# Akkermansia muciniphila Amuc_2173 (Redoxin domain protein) [B2UPV2]

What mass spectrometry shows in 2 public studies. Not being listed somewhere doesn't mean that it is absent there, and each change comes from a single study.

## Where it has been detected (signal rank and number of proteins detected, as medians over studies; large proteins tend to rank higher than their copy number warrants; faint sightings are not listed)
- cultured cells	#910 of 1500 (1 study)

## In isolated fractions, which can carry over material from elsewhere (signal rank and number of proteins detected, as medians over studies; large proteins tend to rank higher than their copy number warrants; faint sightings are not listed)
- cultured cells, extracellular vesicles	#240 of 1200 (1 study)

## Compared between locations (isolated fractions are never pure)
- extracellular vesicles vs EV-free supernatant [secreted fractions of Akkermansia muciniphila culture medium]: 7.5-fold higher (n=3)